== HSD11B1 – Corticosteroid 11-beta-dehydrogenase isozyme 1, Sus scrofa ==

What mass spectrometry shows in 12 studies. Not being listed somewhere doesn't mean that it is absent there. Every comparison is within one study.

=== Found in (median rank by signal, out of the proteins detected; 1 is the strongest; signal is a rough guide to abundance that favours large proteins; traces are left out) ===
* anterior pituitary cells [rank 260 of 6400 (1 study)]
* pituitary gland [rank 340 of 6400 (1 study)]
* liver [rank 360 of 3700 (2 studies, 230 to 490)]
* lung [rank 820 of 4600 (1 study)]
* lung [rank 890 of 4200 (2 studies, 690 to 1100)]
* lung upper lobe [rank 1200 of 2900 (1 study)]
* lung lower lobe [rank 1300 of 3200 (1 study)]
* pancreatic ductal organoids [rank 2900 of 8300 (1 study)]
* caudate nucleus [rank 2400 of 5100 (1 study)]
* endometrium [rank 3100 of 5100 (1 study)]
* longissimus dorsi muscle [rank 3400 of 5100 (1 study)]